NOP56 – Nucleolar protein 56, Macaca fascicularis

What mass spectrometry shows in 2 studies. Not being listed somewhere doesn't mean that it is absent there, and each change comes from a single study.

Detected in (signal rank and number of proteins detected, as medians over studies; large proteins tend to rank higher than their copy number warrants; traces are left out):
  cerebral cortex — #1300 of 5300 (1 study)
  liver — #1800 of 4300 (1 study)
  spinal cord — #2100 of 5200 (1 study)